Title: Proteome response of Methanobrevibacter olleyae to the methanogenesis inhibitor 1,3-propanediol dinitrate [1-197 of 592]

Methanobrevibacter olleyae, a hydrogenotrophic methanogen from the sheep rumen, was grown in pure culture on H2/CO2. A low dose of 1,3-propanediol dinitrate (1,3-PDN), a more hydrophobic relative of the feed additive 3-nitrooxypropanol, was added on day 2, and cells were harvested on day 4. Nitrooxy compounds of this kind are thought to act on methyl-coenzyme M reductase (MCR), the enzyme that releases methane, by oxidizing its nickel cofactor F430; untreated cultures were the comparison.

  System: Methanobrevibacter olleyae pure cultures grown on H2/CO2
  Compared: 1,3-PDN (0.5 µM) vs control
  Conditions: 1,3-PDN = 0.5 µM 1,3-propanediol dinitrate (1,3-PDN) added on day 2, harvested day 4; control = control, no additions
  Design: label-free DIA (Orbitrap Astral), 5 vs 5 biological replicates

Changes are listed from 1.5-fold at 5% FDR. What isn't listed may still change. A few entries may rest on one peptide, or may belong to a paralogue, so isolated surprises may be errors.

Of 1565 proteins tested, 289 were higher and 303 lower in “1,3-PDN” than in “control”.

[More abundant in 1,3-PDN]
gene	name	factor	q
E7Z75_08130	DUF2121 domain-containing protein	8.9x	6e-05
mcrD	Methyl-coenzyme M reductase operon protein D	5.4x	0.0001
SAMN02910297_01046	ArsR family transcriptional regulator	4.8x	4e-05
E7Z75_02985	Uncharacterized protein	4.3x	0.008
SAMN02910297_00559	Uncharacterized protein	4x	0.001
E7Z75_09655	Holliday junction resolvase Hjc	3.9x	0.0002
SAMN02910297_01086	Adenylosuccinate lyase	3.7x	1e-07
bioA	Adenosylmethionine-8-amino-7-oxononanoate aminotransferase	3.6x	4e-05
SAMN02910297_00429	Adhesin-like protein	3.5x	4e-07
SAMN02910297_01182	7-cyano-7-deazaguanine synthase	3.5x	6e-05
SAMN02910297_00744	Acetyl-CoA synthetase	3.3x	2e-05
cysS	Cysteine--tRNA ligase	3.3x	7e-05
SAMN02910297_00799	MEMO1 family protein SAMN02910297_00799	3.3x	0.0001
ilvE	Branched-chain-amino-acid aminotransferase	3.3x	1e-05
fusA	Elongation factor 2	3.3x	6e-06
E7Z75_09835	Sugar O-acetyltransferase	3.3x	0.0003
YLM1_0360	Uncharacterized protein	3.2x	0.004
SAMN02910297_01121	Hydrolase TatD family	3.1x	7e-05
YLM1_1650	Hexapeptide-repeat containing acetyltransferase	3x	2e-05
SAMN02910297_00475	phosphoglycerate mutase (2,3-diphosphoglycerate-independent)	3x	9e-05
SAMN02910297_00075	Serine--tRNA ligase	3x	3e-05
SAMN02910297_01430	Metallophosphoesterase	2.9x	3e-05
glmS	Glutamine--fructose-6-phosphate aminotransferase [isomerizing]	2.9x	0.0001
SAMN02910297_01266	TldD protein	2.9x	0.05
SAMN02910297_01188	Cation diffusion facilitator family transporter	2.9x	0.004
E7Z75_04820	Metal-sensing transcriptional repressor	2.8x	7e-05
argD	Acetylornithine aminotransferase	2.8x	2e-05
SAMN02910297_00792	inorganic diphosphatase	2.8x	2e-06
valS	Valine--tRNA ligase	2.8x	2e-06
SAMN02910297_01221	Formylmethanofuran-tetrahydromethanopterin formyltransferase	2.8x	0.0001
arfB	2-amino-5-formylamino-6-ribosylaminopyrimidin-4(3H)-one 5'-monophosphate deformylase	2.7x	0.0004
YLM1_1228	Putative methylthioribose-1-phosphate isomerase	2.7x	0.0001
SAMN02910297_01849	Uncharacterized protein, DUF1786 family	2.7x	1e-05
E7Z75_05915	Methionine adenosyltransferase	2.7x	0.0001
purD	Phosphoribosylamine--glycine ligase	2.6x	6e-05
E7Z75_06330	Adenosylcobinamide amidohydrolase	2.6x	0.02
SAMN02910297_00438	Carbohydrate kinase PfkB family	2.5x	0.0001
lysA	Diaminopimelate decarboxylase	2.5x	0.0005
SAMN02910297_00686	Cobyrinic acid a,c-diamide synthase	2.5x	0.0004
E7Z75_09505	Uncharacterized protein	2.5x	0.002
SAMN02910297_00899	2-methylcitrate dehydratase PrpD	2.5x	0.0002
SAMN02910297_00095	L-2-hydroxycarboxylate dehydrogenase (NAD+)	2.5x	0.0001
SAMN02910297_01726	Uncharacterized protein	2.4x	1e-05
SAMN02910297_00684	Cobalt chelatase CbiK	2.4x	7e-05
SAMN02910297_00171	Coenzyme F390 synthetase FtsA	2.4x	6e-05
E7Z75_06640	Aldo/keto reductase	2.4x	0.01
aspS	Aspartate--tRNA(Asp/Asn) ligase	2.4x	2e-05
E7Z75_01010	Cation-translocating P-type ATPase	2.4x	0.007
SAMN02910297_01041	DtxR family transcriptional regulator, Mn-dependent transcriptional regulator	2.4x	1e-05
YLM1_0277	Uncharacterized protein	2.4x	1e-05
rpl31e	Large ribosomal subunit protein eL31	2.4x	5e-05
SAMN02910297_00423	Formate dehydrogenase alpha subunit FdhA	2.3x	9e-07
E7Z75_05070	Radical SAM protein	2.3x	0.01
SAMN02910297_01423	Aminotransferase	2.3x	0.0002
rpl24	Large ribosomal subunit protein uL24	2.3x	5e-05
SAMN02910297_01482	UPF0305 protein SAMN02910297_01482	2.3x	0.0004
E7Z75_00535	Big-1 domain-containing protein	2.3x	0.003
proS	Proline--tRNA ligase	2.3x	0.0001
YLM1_0313	Adhesin-like protein	2.3x	0.0007
SAMN02910297_01516	CBS domain-containing protein	2.3x	6e-05
YLM1_0093	Pirin family protein	2.3x	0.001
mfnB	(5-formylfuran-3-yl)methyl phosphate synthase	2.3x	2e-05
rpo12	DNA-directed RNA polymerase subunit Rpo12	2.3x	0.05
YLM1_0389	CRISPR-associated protein Cas5 Hmari subtype	2.3x	0.0004
argG	Argininosuccinate synthase	2.3x	6e-05
SAMN02910297_01144	Aminotransferase class V family	2.2x	5e-05
dapL	LL-diaminopimelate aminotransferase	2.2x	2e-05
YLM1_1594	Lactaldehyde dehydrogenase	2.2x	0.007
YLM1_1158	Beta-ribofuranosylaminobenzene 5'-phosphate synthase	2.2x	0.003
E7Z75_03585	A-type ATP synthase subunit I	2.2x	0.002
E7Z75_08425	Formate dehydrogenase subunit alpha	2.2x	0.0007
purC	Phosphoribosylaminoimidazole-succinocarboxamide synthase	2.2x	2e-05
mer	5,10-methylenetetrahydromethanopterin reductase	2.2x	9e-05
SAMN02910297_01097	AMP-binding enzyme	2.1x	0.0004
E7Z75_05305	Formate dehydrogenase subunit alpha	2.1x	2e-06
SAMN02910297_01769	Coenzyme F390 synthetase FtsA	2.1x	0.0002
E7Z75_00820	Uncharacterized protein	2.1x	0.02
SAMN02910297_00435	3-hexulose-6-phosphate isomerase	2.1x	0.0002
SAMN02910297_01663	Rubrerythrin	2.1x	2e-06
SAMN02910297_00046	Methanogeneis marker protein 14	2.1x	3e-05
YLM1_0191	Archaeal fibrillarin-like protein HcgG	2.1x	0.002
SAMN02910297_00398	Chorismate lyase	2.1x	0.0001
SAMN02910297_01784	CRISPR system Cms protein Csm2	2.1x	0.001
SAMN02910297_01780	CRISPR-associated protein TIGR02710 family	2.1x	0.008
rpo11	DNA-directed RNA polymerase subunit Rpo11	2.1x	2e-05
eno	Enolase	2.1x	0.0002
E7Z75_03055	Helicase	2.1x	0.03
cmk	Cytidylate kinase	2.1x	4e-05
infB	Probable translation initiation factor IF-2	2.1x	0.004
ribB	3,4-dihydroxy-2-butanone 4-phosphate synthase	2.1x	0.009

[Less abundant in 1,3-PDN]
symbol	protein name	factor	q
SAMN02910297_00729	Alcohol dehydrogenase (NADP+)	31x	7e-09
YLM1_0946	NADPH-dependent F420 reductase NpdG	18x	2e-10
SAMN02910297_00731	ABM family protein	11x	1e-06
SAMN02910297_00308	formate dehydrogenase (coenzyme F420)	7.4x	7e-05
SAMN02910297_00922	CoB--CoM heterodisulfide reductase subunit B HdrB	5.9x	2e-05
SAMN02910297_00526	4Fe-4S dicluster domain-containing protein	5.7x	0.0004
SAMN02910297_01762	Uncharacterized protein	5.5x	6e-05
YLM1_0213	Transcription factor S	5.5x	0.0001
SAMN02910297_00236	Methanogeneis marker protein 9	5.4x	0.0002
YLM1_1114	DUF1894 domain-containing protein	5.3x	8e-06
YLM1_0172	PadR-like family transcriptional regulator	5x	3e-06
SAMN02910297_00097	DGC domain-containing protein	5x	8e-06
YLM1_0171	Adhesin-like protein	4.8x	3e-06
SAMN02910297_00512	Uncharacterized protein	4.6x	1e-06
SAMN02910297_00974	Cobalamin biosynthesis protein CbiM	4.5x	3e-05
SAMN02910297_01274	2,4-dienoyl-CoA reductase	4.5x	0.0003
YLM1_1335	Glycosyltransferase RgtA/B/C/D-like domain-containing protein	4.4x	0.0007
E7Z75_06645	peptidylprolyl isomerase	4.3x	0.005
SAMN02910297_00709	Uri superfamily endonuclease	4.3x	0.001
SAMN02910297_00287	Uncharacterized protein	4.3x	7e-05
SAMN02910297_01789	'Cold-shock' DNA-binding domain-containing protein	4.2x	0.001
SAMN02910297_01101	Uncharacterized protein	4.1x	3e-06
YLM1_1264	Adhesin-like protein	4x	6e-06
SAMN02910297_00230	Uncharacterized protein	3.9x	0.0001
SAMN02910297_01617	Uncharacterized membrane protein SpoIIM, required for sporulation	3.9x	0.0001
YLM1_0304	Adhesin-like protein with transglutaminase domain protein	3.8x	1e-05
SAMN02910297_01082	uracil-DNA glycosylase	3.8x	0.0001
SAMN02910297_01565	LemA family protein	3.7x	0.0002
SAMN02910297_00749	Multimeric flavodoxin WrbA	3.7x	9e-07
YLM1_0827	Energy-coupling factor transport system substrate-specific component	3.6x	3e-06
SAMN02910297_01546	Adhesin-like protein	3.6x	2e-06
SAMN02910297_00189	Adhesin-like protein	3.6x	7e-05
SAMN02910297_01700	Protein-S-isoprenylcysteine O-methyltransferase Ste14	3.6x	0.001
SAMN02910297_01500	Adhesin-like protein	3.5x	8e-06
SAMN02910297_00970	Ferrous iron transport protein A	3.5x	9e-05
SAMN02910297_01764	Oxidoreductase aldo/keto reductase family	3.4x	0.0009
SAMN02910297_01488	Uncharacterized protein	3.4x	1e-06
SAMN02910297_01493	Adhesin-like protein	3.3x	7e-05
SAMN02910297_01231	Energy-converting hydrogenase A subunit J	3.3x	0.002
YLM1_0471	Uncharacterized protein	3.3x	1e-05
SAMN02910297_00488	Superfamily I DNA and/or RNA helicase	3.2x	0.0002
SAMN02910297_00740	Uncharacterized protein	3.2x	0.0002
SAMN02910297_00570	4Fe-4S ferredoxin iron-sulfur binding domain-containing protein	3.2x	0.004
SAMN02910297_00027	Fumarate hydratase FumA	3.2x	0.0003
SAMN02910297_00100	Dihydroorotate dehydrogenase electron transfer subunit	3.1x	7e-06
YLM1_0515	UPF0179 protein YLM1_0515	3.1x	0.0001
SAMN02910297_00183	Adhesin-like protein with PMBR domain protein	3x	0.0005
SAMN02910297_00466	Uncharacterized protein	3x	0.0001
secE	Protein translocase subunit SecE	3x	0.008
SAMN02910297_00989	Fe-S-cluster-containing hydrogenase component 2	2.9x	7e-06
SAMN02910297_00061	Methanogeneis marker protein 10	2.9x	9e-06
SAMN02910297_00080	Putative hemolysin	2.9x	0.0001
SAMN02910297_01288	SIR2 family protein	2.9x	2e-05
SAMN02910297_00903	Putative HTH-type transcriptional regulatory protein SAMN02910297_00903	2.8x	0.001
mtrA	Tetrahydromethanopterin S-methyltransferase subunit A	2.8x	3e-05
SAMN02910297_01029	4Fe-4S dicluster domain	2.8x	1e-06
SAMN02910297_00751	NADPH-dependent FMN reductase	2.8x	6e-05
YLM1_0999	Adhesin-like protein with transglutaminase and PMBR domains	2.8x	8e-06
SAMN02910297_00004	Hydrogenase expression/formation protein HypD	2.8x	7e-06
SAMN02910297_00470	TM2 domain-containing protein	2.8x	4e-05
secF	Protein-export membrane protein SecF	2.7x	0.007
YLM1_0980	DUF4013 domain-containing protein	2.7x	0.001
SAMN02910297_00988	Carbon-monoxide dehydrogenase iron sulfur subunit	2.7x	3e-05
SAMN02910297_00515	Uncharacterized protein	2.7x	3e-05
SAMN02910297_01073	Anthranilate synthase component 1	2.6x	0.03
YLM1_1617	Uncharacterized protein	2.6x	4e-05
pdxT	Pyridoxal 5'-phosphate synthase subunit PdxT	2.6x	0.0002
SAMN02910297_00476	TPR repeat-containing protein	2.6x	0.0002
SAMN02910297_01137	Glycyl-radical enzyme activating protein	2.6x	0.0001
SAMN02910297_00832	Metal-sulfur cluster biosynthetic enzyme	2.6x	1e-05
YLM1_0548	DUF2283 domain-containing protein	2.6x	0.03
hel308	ATP-dependent DNA helicase Hel308	2.5x	7e-05
mtrB	Tetrahydromethanopterin S-methyltransferase subunit B	2.5x	7e-05
SAMN02910297_00584	Glycosyl transferase GT2 family	2.5x	0.0005
SAMN02910297_00354	Serine acetyltransferase	2.5x	0.0003
SAMN02910297_01618	Adhesin-like protein	2.5x	0.003
SAMN02910297_00822	Cell wall biosynthesis protein	2.4x	0.003
SAMN02910297_00619	Uncharacterized protein	2.4x	3e-06
SAMN02910297_00391	C2H2-type domain-containing protein	2.4x	0.0008
lig	DNA ligase	2.4x	7e-05
SAMN02910297_00362	ORC1-type DNA replication protein	2.4x	3e-05
SAMN02910297_00921	4Fe-4S ferredoxin iron-sulfur binding domain-containing protein	2.4x	0.001
SAMN02910297_00906	Uncharacterized protein	2.4x	6e-05
SAMN02910297_00633	4Fe-4S binding domain-containing protein	2.4x	0.01
YLM1_0500	Uncharacterized protein	2.4x	0.0002
SAMN02910297_01055	Thioredoxin domain-containing protein	2.4x	0.0003
SAMN02910297_00516	Uncharacterized protein	2.4x	0.02
YLM1_0931	NH(3)-dependent NAD(+) synthetase	2.4x	4e-05
SAMN02910297_01083	Multimeric flavodoxin WrbA	2.3x	0.02
SAMN02910297_01227	Energy-converting hydrogenase A subunit N	2.3x	0.0008

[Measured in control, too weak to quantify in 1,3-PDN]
gene	description	replicates detected
E7Z75_02405	Heavy-metal-associated domain-containing protein	4/5
E7Z75_03920	NAD(P)-dependent alcohol dehydrogenase	5/5
E7Z75_08525	Acetolactate synthase	5/5
E7Z75_01310	Uncharacterized protein	5/5
E7Z75_07255	Fumarate hydratase	4/5
YLM1_0493	Oxidoreductase aldo/keto reductase family	5/5
E7Z75_06955	Big-1 domain-containing protein	5/5
SAMN02910297_01812	Glycosyl transferase GT2 family	5/5
YLM1_0924	Adhesin-like protein	4/5
YLM1_0192	Adhesin-like protein	5/5
YLM1_1035	CRISPR-associated protein Cas4	5/5
SAMN02910297_00011	Glycosyl transferase GT4 family	5/5
E7Z75_06925	Methionine aminopeptidase	5/5
YLM1_0260	NfeD-like C-terminal domain-containing protein	5/5
YLM1_0424	Adhesin-like protein	4/5
YLM1_0163	Zinc-ribbon domain-containing protein	4/5
E7Z75_04480	Thymidylate synthase	4/5

Among the increases is McrD, a protein linked to MCR assembly, which may reflect a response to damaged MCR. Decreases include an F420-dependent formate dehydrogenase, the heterodisulfide reductase subunit HdrB and a cobalamin biosynthesis protein, all tied to methanogenesis or its cofactors. Methane production was strongly suppressed, so treated and control cultures probably differed in growth as well, and part of the shift may be secondary to that.